**Staphylococcus aureus SAUSA300_1470 – Geranyltranstransferase**

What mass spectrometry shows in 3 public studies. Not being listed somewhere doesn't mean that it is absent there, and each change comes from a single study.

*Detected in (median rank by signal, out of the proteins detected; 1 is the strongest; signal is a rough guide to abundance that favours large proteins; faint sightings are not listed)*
  cultured cells  rank 860 of 1900 (2 studies, 820 to 910)

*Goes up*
  growth in milk vs growth on BHI [Staphylococcus aureus JE2 (MRSA) cultures grown on agar]: 1.6-fold (n=5)
  growth in milk vs growth on bovine serum [Staphylococcus aureus JE2 (MRSA) cultures grown on agar]: 1.9-fold (n=5)

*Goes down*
  16 h vs 3 h of growth [secreted proteins from Staphylococcus aureus USA300 LAC cultures grown in TSB]: 2.4-fold (n=4)